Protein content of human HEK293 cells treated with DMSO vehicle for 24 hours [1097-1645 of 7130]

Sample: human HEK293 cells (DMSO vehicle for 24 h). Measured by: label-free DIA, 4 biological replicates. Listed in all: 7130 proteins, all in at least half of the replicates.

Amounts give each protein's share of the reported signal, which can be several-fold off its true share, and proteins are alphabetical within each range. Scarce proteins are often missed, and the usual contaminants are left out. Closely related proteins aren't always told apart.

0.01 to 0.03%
AAAS
AASDHPPT
ABCB10
ABCD3
ABHD10
ACAA2
ACADSB
ACBD3
ACO1
ACTBL2
ACTL6A
ADAR
AFDN
AFG3L2
AGPS
AHCTF1
AHCYL1
AIMP1
AIMP2
AK6
AKR7L/AKR7A2
ALDH2
ALDH3A2
ALDOC
ALG8
ANXA11
ANXA2P2/ANXA2
AP1G1
AP1M1
APEH
APOO
APPL1
ARF6
ARHGAP17
ARHGEF1
ARHGEF7
ARL3
ARL6IP5
ARL8B/ARL8A
ASF1A
ATP1B1
ATP6V1B2
ATPAF1
BAZ1B
BLVRA
BLVRB
BRD2
BRD4/BRD3
BRI3BP
C11orf98
C19orf53
C8orf33
CA8
CAPN2
CAPNS2/CAPNS1
CARM1
CARS1
CAST
CBFB
CBR3
CCAR2
CCDC117
CCDC12
CCDC43
CCDC47
CCDC6
CCNK
CD63
CDC123
CDC5L
CDKN2B/CDKN2A
CERS2
CFAP298
CFDP1
CHCHD3
CHERP
CKAP2
CLASP1
CLIC4
CLINT1
CLPB
CLPP
CLPTM1
CLTA
CLUH
CMBL
CNP
COA6
COA7
COASY
COMT
COPS2
COPS3
COPS4
COPS5
COPS7A
COPS8
CPD
CPNE1
CPNE3
CPSF3
CPVL
CRK
CRYZ
CSNK2A2
CTNND1
CUL1
CUL3
CUL4B
CUTC
CYB5A
CYRIB
CZIB
DAD1
DBNL
DCTN1
DCTPP1
DCUN1D5/DCUN1D4
DDI2
DDX18
DDX39A
DDX47
DDX6
DHCR24
DHRS4L1/DHRS4
DHX30
DIAPH1
DIDO1
DLST
DNAAF5
DNAJB7/DNAJB6/DNAJB3
DNAJC2
DNAJC9
DNMT1
DPP3
DPYSL2
DR1
DRAP1
DRG2
DSP
DTD1
DUSP3
DYNC1I2
ECH1
ECHDC1
EDC3
EDC4
EEF1E1
EFHD2
EHD1/EHD3
EIF2A
EIF3M
EIF4E2
ELAC2
EML4
ENOPH1
ERGIC1
ERH
ESS2
EXOC4
EXOSC2
EXOSC6
FAF1
FAF2
FAM136A
FDXR
FERMT2/FERMT1
FIS1
FKBP5
FUBP3
G3BP2
GALK1
GAPVD1
GATD3
GBA1
GDPD1
GEMIN5
GET3
GGA2
GHITM
GINS1
GINS4
GLA
GLS
GMPPB
GNAI2
GNB1
GNPNAT1
GORASP2
GPX8
GRWD1
GSE1
GSTM2/GSTM1/GSTM4
GTF2F2
GTF3C1
GTF3C5
GUF1
HDAC2
HDDC2
HDGFL2/HDGFL3
HEATR3
HEBP2
HELLS
HELZ
HERC4
HIBCH
HK1
HMBS
HMGCS1
HNRNPH2
HNRNPUL2
HP1BP3
HSPA14
HUWE1
IBA57
IDH2
IDH3B
IDH3G
IFT27
IGF2BP3
IK
IQGAP3
IST1
IWS1
KARS1
KDELR1
KIF2A
KIF5B/KIF5C/KIF5A
KIF7
KPNA1
KTN1
KYAT3
LARP1
LARP4
LARS2
LIMA1
LIN7C
LMNA
LONP1
LSM2
LSM8
LUC7L
LUC7L3
LYPLAL1
LYRM2
LYRM7
MACF1
MACROH2A2
MANF
MAP2K1
MAP3K3
MAP7
MAZ
MCCC2
MCU
MDN1
ME2
MGST3
MKI67
MLEC
MORF4L2
MPG
MRPL22
MRPL39
MRPL46
MRPS16
MRPS18B
MRPS34
MRPS7
MRRF
MSH2
MT-ATP6
MT-CO1
MTAP
MTHFD1L
MTMR6
MTPN
MTR
MTREX
MYG1
MYL6
MYO6
NAA11/NAA10
NAE1
NAPA
NAT10
NCAPG
NCAPH
NCBP1
NCLN
NDRG1
NDRG3
NDUFA10
NDUFA2
NDUFB10
NDUFB6
NDUFC2
NDUFS1
NDUFS3
NIPSNAP2
NIT2
NKRF
NMD3
NNT
NOB1
NOC2L
NOC3L
NOLC1
NPC2
NRDC
NT5DC1
NUB1
NUCKS1
NUDT1
NUMA1
NUP133
NUP155
NUP205
NUP35
NUP37
NUP43
NUP50
NUP54
NUTF2
NXF1
OGA
OGT
OSBP
OXSR1
PABPC3
PABPC4
PAK2
PCYOX1
PDCD6
PDE12
PDHB
PDS5A
PDXK
PEF1
PFDN1
PFKL
PFKM
PGAM5
PGM2
PHF5A
PHF6
PITHD1
PITRM1
PLCG1
PLD3
PLS1
PMPCA
PMVK
PNPO
PNPT1
POLDIP2
POLR1B
POLR1C
POLR2E
POLR2H
PPIL1
PPME1
PPP1R8
PPP2R2A
PPP6C
PPP6R3
PREB
PRKACA/PRKACB
PRPF4
PRPF40A
PRPF8
PRPS2
PRPSAP2
PRRC1
PRRC2A
PRRC2C
PSAP
PSMD4
PSME1
PSME2
PSME4
PSMG1
PTTG1
PUS7
PYCR2
PYCR3
QARS1
QDPR
RAB18
RAB21
RAB5A
RAB9A
RABEP2
RABEPK
RABGGTA
RAD23A
RALA
RALY
RANBP3
RAP1GDS1
RAVER1
RBM10/RBM5
RBM12
RBM22
RBM42
RCN2
RDH11
RDX
RECQL
REEP5
RER1
REXO4
RFC3
RFC4
RGPD3/RGPD2/RGPD8/…
RIDA
RNASEH2A
ROCK2
RPA3
RPE
RPL22L1
RPL28
RPL32
RPL39P5/RPL39
RPP30
RPRD1A
RPS17
RPS24
RPS29
RRM2
RRP1
RRP12
RRP7A
RSU1
RTN4
S100A13
SAR1B
SART1
SDCBP
SEC11A
SEC23A
SEC24C
SEC31A
SEC62
SEPHS1
SEPTIN9
SERF2
SERPINH1
SH3BGRL3
SIGMAR1
SKIC3
SKP1
SLC25A1
SLC25A13
SLC25A4
SMARCB1
SMARCC1
SMC3
SMC4
SMNDC1
SMS
SNU13
SNX5
SNX6
SON
SORD
SPART
SPDL1
SPR
SPRYD4
SPTAN1
SRP72
STK24/STK26
STK25
STK26
STT3B
STX12
STX18
SUCLG2
SUPT6H
SUPV3L1
TACO1
TARS2
TAX1BP3
TBC1D15
TBC1D4
TECR
THOP1
THYN1
TIMM13
TIMM17B
TIMM50
TMCO1
TNPO2
TNPO3
TOMM70
TOP2A
TPD52
TPMT
TPP1
TPR
TRA2A
TRA2B
TRIP13
TRIR
TSNAX
TSPAN6
TSR1
TTC4
TUBB2A
TUBB6/TUBB3
TUBG1
TUT4
TXNRD1
TYMS
UBA6
UBAP2
UBE2A
UBE2E3
UBE2G1
UBE2S
UBFD1
UBLCP1
UBTD2
UBXN1
UCHL3
UFM1
UNC45A
USP10
USP14
USP24
USP9X/USP9Y
VAPB
VMA21
VPS13C
VRK1
VTA1
WBP2
WDR18
WDR5
WDR82
XPO7
XRN2
YKT6
YLPM1
ZC3H14
ZNF326
ZNF428
ZNF638